== Tyrosine phosphorylation in human platelets activated via GPVI with CRP-XL under integrin blockade ==

Washed platelets from healthy adult donors were left resting or stimulated for five minutes with cross-linked collagen-related peptide (CRP-XL), a GPVI agonist. GPVI signals through the ITAM of its FcRγ chain to SYK, the LAT adapter and PLCγ2. Both states contained eptifibatide to block αIIbβ3-mediated aggregation, but ADP and thromboxane feedback were not inhibited. Tyrosine-phosphorylated peptides were enriched with an anti-phosphotyrosine antibody and quantified with isobaric tags.

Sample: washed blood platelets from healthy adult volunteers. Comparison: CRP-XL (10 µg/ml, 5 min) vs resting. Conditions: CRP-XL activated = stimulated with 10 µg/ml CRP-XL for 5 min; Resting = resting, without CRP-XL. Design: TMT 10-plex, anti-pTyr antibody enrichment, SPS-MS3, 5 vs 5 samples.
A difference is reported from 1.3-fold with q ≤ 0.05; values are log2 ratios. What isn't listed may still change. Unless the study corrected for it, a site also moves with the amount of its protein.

Of 386 phosphotyrosine sites compared, 103 were higher and 101 lower in “CRP-XL activated” than in “Resting”.

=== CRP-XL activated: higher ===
symbol	residue	protein id	name	log2 ratio	replicates agreeing
PLCG2	Y753	P16885	1-phosphatidylinositol 4,5-bisphosphate phosphodiesterase gamma-2	+8.6	2/2
FCER1G	Y58	P30273	High affinity immunoglobulin epsilon receptor subunit gamma	+5.8	5/5
SYK	Y348	P43405	Tyrosine-protein kinase SYK	+4.8	5/5
SYK	Y630	P43405	Tyrosine-protein kinase SYK	+4.7	3/3
PLCG2	Y1217	P16885	1-phosphatidylinositol 4,5-bisphosphate phosphodiesterase gamma-2	+4.3	5/5
LAT	Y255	O43561	Linker for activation of T-cells family member 1	+3.6	5/5
SYK	Y525	P43405	Tyrosine-protein kinase SYK	+3.4	4/4
DAPP1	Y139	Q9UN19	Dual adapter for phosphotyrosine and 3-phosphotyrosine and 3-phosphoinositide	+3.0	5/5
SYK	Y323	P43405	Tyrosine-protein kinase SYK	+2.9	5/5
DENND2C	Y475	Q68D51	DENN domain-containing protein 2C	+2.9	4/4
MAPK3	Y204	P27361	Mitogen-activated protein kinase 3	+2.8	5/5
PLCG2	Y1245	P16885	1-phosphatidylinositol 4,5-bisphosphate phosphodiesterase gamma-2	+2.8	5/5
PRKCD	Y313	Q05655	Protein kinase C delta type	+2.7	5/5
TLN1	Y1893	Q9Y490	Talin-1	+2.6	2/2
SYK	Y526	P43405	Tyrosine-protein kinase SYK	+2.5	5/5
TMOD3	Y12	Q9NYL9	Tropomodulin-3	+2.5	5/5
PDLIM1	Y321	O00151	PDZ and LIM domain protein 1	+2.4	5/5
FCER1G	Y76	P30273	High affinity immunoglobulin epsilon receptor subunit gamma	+2.3	5/5
FCER1G	Y65	P30273	High affinity immunoglobulin epsilon receptor subunit gamma	+2.3	5/5
CTTN	Y289	Q14247	Src substrate cortactin	+2.2	5/5
MAPK1	Y187	P28482	Mitogen-activated protein kinase 1	+2.1	5/5
OPHN1	Y370	O60890	Oligophrenin-1	+2.1	5/5
LAT	Y45	O43561	Linker for activation of T-cells family member 1	+2.0	2/2
DENND2C	Y185	Q68D51	DENN domain-containing protein 2C	+2.0	3/3
VAV3	Y706	Q9UKW4	Guanine nucleotide exchange factor VAV3	+2.0	2/2
GRAP2	Y45	O75791	GRB2-related adapter protein 2	+1.8	5/5
DENND2C	Y301	Q68D51	DENN domain-containing protein 2C	+1.8	3/3
MYH9	Y11	P35579	Myosin-9	+1.8	5/5
LRRFIP2	Y348	Q9Y608	Leucine-rich repeat flightless-interacting protein 2	+1.8	5/5
LDLR	Y828	P01130	Low-density lipoprotein receptor	+1.7	4/4
FCGR2A	Y288	P12318	Low affinity immunoglobulin gamma Fc region receptor II-a	+1.7	5/5
SCAMP3	Y83	O14828	Secretory carrier-associated membrane protein 3	+1.7	3/3
LY6G6F	Y281	Q5SQ64	Lymphocyte antigen 6 complex locus protein G6f	+1.7	5/5
MCEMP1	Y38	Q8IX19	Mast cell-expressed membrane protein 1	+1.7	5/5
SCARF1	Y692	Q14162	Scavenger receptor class F member 1	+1.6	5/5
PLCG2	Y482	P16885	1-phosphatidylinositol 4,5-bisphosphate phosphodiesterase gamma-2	+1.6	5/5
PTPN12	Y301	Q05209	Tyrosine-protein phosphatase non-receptor type 12	+1.5	5/5
CBL	Y674	P22681	E3 ubiquitin-protein ligase CBL	+1.5	5/5
FES	Y713	P07332	Tyrosine-protein kinase Fes/Fps	+1.5	5/5
TMEM40	Y45	Q8WWA1	Transmembrane protein 40	+1.5	5/5
LCP2	Y483	Q13094	Lymphocyte cytosolic protein 2	+1.5	3/3
CTTN	Y334	Q14247	Src substrate cortactin	+1.4	5/5
VIM	Y53	P08670	Vimentin	+1.4	5/5
PSTPIP2	Y288	Q9H939	Proline-serine-threonine phosphatase-interacting protein 2	+1.4	5/5
TOM1L2	Y404	Q6ZVM7	TOM1-like protein 2	+1.4	5/5
CTTN	Y141	Q14247	Src substrate cortactin	+1.4	5/5
CTTN	Y178	Q14247	Src substrate cortactin	+1.4	5/5
PTPN18	Y426	Q99952	Tyrosine-protein phosphatase non-receptor type 18	+1.4	3/3
CASS4	Y174	Q9NQ75	Cas scaffolding protein family member 4	+1.3	5/5
BTK	Y223	Q06187	Tyrosine-protein kinase BTK	+1.3	5/5
MINK1	Y706	Q8N4C8	Misshapen-like kinase 1	+1.2	5/5
MPRIP	Y267	Q6WCQ1	Myosin phosphatase Rho-interacting protein	+1.2	5/5
TEC	Y228	P42680	Tyrosine-protein kinase Tec	+1.2	5/5
BTK	Y392	Q06187	Tyrosine-protein kinase BTK	+1.2	5/5
ADAM9	Y815	Q13443	Disintegrin and metalloproteinase domain-containing protein 9	+1.2	5/5
RAB11A	Y73	P62491	Ras-related protein Rab-11A	+1.1	5/5
CASS4	Y350	Q9NQ75	Cas scaffolding protein family member 4	+1.1	5/5
CAVIN2	Y399	O95810	Caveolae-associated protein 2	+1.1	5/5
ARPC5	Y19	O15511	Actin-related protein 2/3 complex subunit 5	+1.1	5/5
SCARF1	Y818	Q14162	Scavenger receptor class F member 1	+1.1	4/5
PSTPIP2	Y329	Q9H939	Proline-serine-threonine phosphatase-interacting protein 2	+1.1	5/5
ADAM9	Y769	Q13443	Disintegrin and metalloproteinase domain-containing protein 9	+1.1	5/5
UTRN	Y3281	P46939	Utrophin	+1.0	3/3
MOB1A	Y26	Q9H8S9	MOB kinase activator 1A	+1.0	5/5
PLXNB2	Y1621	O15031	Plexin-B2	+1.0	5/5
LPP	Y301	Q93052	Lipoma-preferred partner	+1.0	3/3
FLNA	Y1519	P21333	Filamin-A	+1.0	3/3
INPPL1	Y886	O15357	Phosphatidylinositol 3,4,5-trisphosphate 5-phosphatase 2	+1.0	5/5
PTPN18	Y389	Q99952	Tyrosine-protein phosphatase non-receptor type 18	+1.0	5/5
SND1	Y329	Q7KZF4	Staphylococcal nuclease domain-containing protein 1	+0.9	5/5
TUBB1	Y55	Q9H4B7	Tubulin beta-1 chain	+0.9	5/5
ARHGAP26	Y371	Q9UNA1	Rho GTPase-activating protein 26	+0.9	4/4
INPP4B	Y397	O15327	Inositol polyphosphate 4-phosphatase type II	+0.9	4/4
PYM1	Y45	Q9BRP8	Partner of Y14 and mago	+0.9	5/5
DOK2	Y299	O60496	Docking protein 2	+0.8	5/5
CASS4	Y195	Q9NQ75	Cas scaffolding protein family member 4	+0.8	5/5
BTK	Y551	Q06187	Tyrosine-protein kinase BTK	+0.8	5/5
CASS4	Y244	Q9NQ75	Cas scaffolding protein family member 4	+0.8	5/5
KANK2	Y111	Q63ZY3	KN motif and ankyrin repeat domain-containing protein 2	+0.8	5/5
DOK1	Y341	Q99704	Docking protein 1	+0.8	4/5
ANKS1A	Y455	Q92625	Ankyrin repeat and SAM domain-containing protein 1A	+0.8	5/5
CALM1	Y100	P0DP23	Calmodulin-1	+0.8	5/5
INPP5D	Y1022	Q92835	Phosphatidylinositol 3,4,5-trisphosphate 5-phosphatase 1	+0.8	5/5
DOK2	Y402	O60496	Docking protein 2	+0.8	5/5
MYH9	Y9	P35579	Myosin-9	+0.8	5/5
NCK2	Y110	O43639	Cytoplasmic protein NCK2	+0.7	5/5
DOK1	Y449	Q99704	Docking protein 1	+0.7	5/5
PDLIM1	Y151	O00151	PDZ and LIM domain protein 1	+0.7	5/5
EMD	Y85	P50402	Emerin	+0.7	4/5
USP24	Y2024	Q9UPU5	Ubiquitin carboxyl-terminal hydrolase 24	+0.7	4/5
MAPRE2	Y167	Q15555	Microtubule-associated protein RP/EB family member 2	+0.6	5/5
SHC1	Y427	P29353	SHC-transforming protein 1	+0.6	5/5
CTTN	Y545	Q14247	Src substrate cortactin	+0.6	5/5
VTI1B	Y115	Q9UEU0	Vesicle transport through interaction with t-SNAREs homolog 1B	+0.5	4/4
TEC	Y519	P42680	Tyrosine-protein kinase Tec	+0.5	5/5
SEPTIN2	Y17	Q15019	Septin-2	+0.5	5/5
BANK1	Y737	Q8NDB2	B-cell scaffold protein with ankyrin repeats	+0.5	5/5
FERMT3	Y11	Q86UX7	Fermitin family homolog 3	+0.5	4/5
ZYX	Y316	Q15942	Zyxin	+0.5	5/5
ARPP19	Y65	P56211	cAMP-regulated phosphoprotein 19	+0.4	5/5
TLN1	Y436	Q9Y490	Talin-1	+0.4	5/5

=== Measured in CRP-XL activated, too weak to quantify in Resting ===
gene	residue	accession	protein	replicates detected
PLCG2	Y759	P16885	1-phosphatidylinositol 4,5-bisphosphate phosphodiesterase gamma-2	5/5
VAV3	Y265	Q9UKW4	Guanine nucleotide exchange factor VAV3	5/5

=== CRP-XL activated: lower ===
gene	residue	accession	description	log2 ratio	replicates agreeing
THBS1	Y817	P07996	Thrombospondin-1	-2.3	2/2
UQCR10	Y44	Q9UDW1	Cytochrome b-c1 complex subunit 9	-2.1	2/2
EHD3	Y339	Q9NZN3	EH domain-containing protein 3	-2.1	4/4
PLA2G4A	Y535	P47712	Cytosolic phospholipase A2	-1.6	5/5
PKM	Y390	P14618	Pyruvate kinase PKM	-1.5	3/3
GSK3A	Y279	P49840	Glycogen synthase kinase-3 alpha	-1.5	5/5
PPBP	Y58	P02775	Platelet basic protein	-1.3	5/5
PIK3R1	Y452	P27986	Phosphatidylinositol 3-kinase regulatory subunit alpha	-1.2	5/5
MPIG6B	Y237	O95866	Megakaryocyte and platelet inhibitory receptor G6b	-1.2	5/5
ACTR3	Y109	P61158	Actin-related protein 3	-1.1	5/5
COQ5	Y283	Q5HYK3	2-methoxy-6-polyprenyl-1,4-benzoquinol methylase, mitochondrial	-1.0	5/5
PTPRJ	Y1311	Q12913	Receptor-type tyrosine-protein phosphatase eta	-1.0	5/5
ARPC3	Y47	O15145	Actin-related protein 2/3 complex subunit 3	-1.0	4/5
GLS	Y249	O94925	Glutaminase kidney isoform, mitochondrial	-1.0	5/5
ACTB	Y166	P60709	Actin, cytoplasmic 1	-1.0	5/5
CASS4	Y329	Q9NQ75	Cas scaffolding protein family member 4	-0.9	5/5
PDHA1	Y242	P08559	Pyruvate dehydrogenase E1 component subunit alpha, somatic form, mitochondrial	-0.9	5/5
SRC	Y216	P12931	Proto-oncogene tyrosine-protein kinase Src	-0.9	4/4
ACTB	Y294	P60709	Actin, cytoplasmic 1	-0.9	5/5
PAG1	Y317	Q9NWQ8	Phosphoprotein associated with glycosphingolipid-enriched microdomains 1	-0.9	5/5
PTPRA	Y798	P18433	Receptor-type tyrosine-protein phosphatase alpha	-0.9	5/5
IST1	Y43	P53990	IST1 homolog	-0.9	5/5
PDK1	Y403	Q15118	[Pyruvate dehydrogenase (acetyl-transferring)] kinase isozyme 1, mitochondrial	-0.9	5/5
PECAM1	Y713	P16284	Platelet endothelial cell adhesion molecule	-0.9	5/5
DCTN3	Y72	O75935	Dynactin subunit 3	-0.9	5/5
FCGR2A	Y304	P12318	Low affinity immunoglobulin gamma Fc region receptor II-a	-0.9	5/5
DYRK1A	Y321	Q13627	Dual specificity tyrosine-phosphorylation-regulated kinase 1A	-0.8	5/5
VPS35	Y791	Q96QK1	Vacuolar protein sorting-associated protein 35	-0.8	4/5
ITGB3	Y695	P05106	Integrin beta-3	-0.8	5/5
THBS1	Y1139	P07996	Thrombospondin-1	-0.8	5/5
FYN	Y531	P06241	Tyrosine-protein kinase Fyn	-0.8	5/5
LTBP1	Y523	Q14766	Latent-transforming growth factor beta-binding protein 1	-0.8	5/5
LTBP1	Y443	Q14766	Latent-transforming growth factor beta-binding protein 1	-0.8	5/5
MPIG6B	Y211	O95866	Megakaryocyte and platelet inhibitory receptor G6b	-0.8	5/5
GCSAML	Y89	Q5JQS6	Germinal center-associated signaling and motility-like protein	-0.8	4/5
HSD17B4	Y73	P51659	Peroxisomal multifunctional enzyme type 2	-0.8	5/5
PSTPIP2	Y267	Q9H939	Proline-serine-threonine phosphatase-interacting protein 2	-0.8	4/4
CD244	Y342	Q9BZW8	Natural killer cell receptor 2B4	-0.8	4/5
NCK1	Y105	P16333	SH2/SH3 adapter protein NCK1	-0.8	5/5
WDR1	Y66	O75083	WD repeat-containing protein 1	-0.8	5/5
PRKCD	Y374	Q05655	Protein kinase C delta type	-0.8	5/5
HSP90B2P	Y58	Q58FF3	Putative endoplasmin-like protein	-0.8	5/5
THBS1	Y1058	P07996	Thrombospondin-1	-0.8	5/5
PCCB	Y486	P05166	Propionyl-CoA carboxylase beta chain, mitochondrial	-0.8	3/3
F11R	Y280	Q9Y624	Junctional adhesion molecule A	-0.7	5/5
GRSF1	Y135	Q12849	G-rich sequence factor 1	-0.7	5/5
PAG1	Y227	Q9NWQ8	Phosphoprotein associated with glycosphingolipid-enriched microdomains 1	-0.7	5/5
ESYT1	Y1009	Q9BSJ8	Extended synaptotagmin-1	-0.7	5/5
SKAP2	Y197	O75563	Src kinase-associated phosphoprotein 2	-0.7	5/5
MTIF3	Y128	Q9H2K0	Translation initiation factor IF-3, mitochondrial	-0.7	5/5
NNT	Y288	Q13423	NAD(P) transhydrogenase, mitochondrial	-0.7	5/5
FYN	Y185	P06241	Tyrosine-protein kinase Fyn	-0.7	5/5
MYH9	Y151	P35579	Myosin-9	-0.7	5/5
LDHB	Y240	P07195	L-lactate dehydrogenase B chain	-0.7	5/5
DIAPH1	Y374	O60610	Protein diaphanous homolog 1	-0.7	5/5
AGPS	Y485	O00116	Alkyldihydroxyacetonephosphate synthase, peroxisomal	-0.7	5/5
SARS2	Y52	Q9NP81	Serine--tRNA ligase, mitochondrial	-0.7	5/5
PAFAH1B1	Y28	P43034	Platelet-activating factor acetylhydrolase IB subunit beta	-0.7	5/5
MRPL58	Y49	Q14197	Large ribosomal subunit protein mL62	-0.7	5/5
PTPN11	Y62	Q06124	Tyrosine-protein phosphatase non-receptor type 11	-0.7	5/5
CD244	Y271	Q9BZW8	Natural killer cell receptor 2B4	-0.7	5/5
PDK1	Y49	Q15118	[Pyruvate dehydrogenase (acetyl-transferring)] kinase isozyme 1, mitochondrial	-0.7	5/5
CFL1	Y89	P23528	Cofilin-1	-0.7	4/5
NECTIN2	Y513	Q92692	Nectin-2	-0.7	5/5
FERMT3	Y504	Q86UX7	Fermitin family homolog 3	-0.6	5/5
CFL1	Y68	P23528	Cofilin-1	-0.6	5/5
G6PD	Y401	P11413	Glucose-6-phosphate 1-dehydrogenase	-0.6	5/5
GADD45GIP1	Y166	Q8TAE8	Large ribosomal subunit protein mL64	-0.6	4/5
TLN1	Y127	Q9Y490	Talin-1	-0.6	4/5
CD226	Y300	Q15762	CD226 antigen	-0.6	5/5
PRKACB	Y69	P22694	cAMP-dependent protein kinase catalytic subunit beta	-0.6	5/5
SLC25A4	Y195	P12235	ADP/ATP translocase 1	-0.6	4/4
EZR	Y270	P15311	Ezrin	-0.6	5/5
HSD17B4	Y505	P51659	Peroxisomal multifunctional enzyme type 2	-0.6	5/5
TWF2	Y309	Q6IBS0	Twinfilin-2	-0.6	5/5
PARVB	Y116	Q9HBI1	Beta-parvin	-0.6	5/5
RASA1	Y952	P20936	Ras GTPase-activating protein 1	-0.6	5/5
RAB10	Y6	P61026	Ras-related protein Rab-10	-0.6	5/5
TLN1	Y70	Q9Y490	Talin-1	-0.6	5/5
FYN	Y420	P06241	Tyrosine-protein kinase Fyn	-0.6	5/5
NDUFS3	Y245	O75489	NADH dehydrogenase [ubiquinone] iron-sulfur protein 3, mitochondrial	-0.6	4/5
ITGB3	Y773	P05106	Integrin beta-3	-0.6	5/5
LYN	Y193	P07948	Tyrosine-protein kinase Lyn	-0.5	5/5
DOK3	Y208	Q7L591	Docking protein 3	-0.5	4/4
MYH9	Y754	P35579	Myosin-9	-0.5	5/5
WAS	Y291	P42768	Actin nucleation-promoting factor WAS	-0.5	5/5
PLEK	Y189	P08567	Pleckstrin	-0.5	5/5
SSBP1	Y73	Q04837	Single-stranded DNA-binding protein, mitochondrial	-0.5	4/5
HCK	Y411	P08631	Tyrosine-protein kinase HCK	-0.5	5/5
LDHA	Y239	P00338	L-lactate dehydrogenase A chain	-0.5	5/5
PDK2	Y374	Q15119	[Pyruvate dehydrogenase (acetyl-transferring)] kinase isozyme 2, mitochondrial	-0.5	5/5
LYN	Y265	P07948	Tyrosine-protein kinase Lyn	-0.5	5/5
RIPOR3	Y539	Q96MK2	RIPOR family member 3	-0.5	5/5
HSPA4	Y336	P34932	Heat shock 70 kDa protein 4	-0.5	5/5
LYN	Y508	P07948	Tyrosine-protein kinase Lyn	-0.5	5/5
HSD17B4	Y156	P51659	Peroxisomal multifunctional enzyme type 2	-0.5	4/5
PEAR1	Y1007	Q5VY43	Platelet endothelial aggregation receptor 1	-0.5	5/5
TUBA1A	Y357	Q71U36	Tubulin alpha-1A chain	-0.5	5/5
MYCT1	Y225	Q8N699	Myc target protein 1	-0.4	5/5
MYH9	Y190	P35579	Myosin-9	-0.4	5/5
FERMT3	Y162	Q86UX7	Fermitin family homolog 3	-0.4	5/5

The FcRγ ITAM tyrosines Y65 and Y76 and the nearby Y58, multiple SYK sites, PLCG2 Y753, Y759, Y1217 and Y1245, LAT, VAV3 and PKCδ Y313 all increase, tracing the cascade from receptor to phospholipase. ERK1 Y204 and ERK2 Y187 also rise. Falling sites include the inhibitory receptors PECAM1 and MPIG6B (G6b-B), the SRC site Y216, and several actin and Arp2/3 subunits.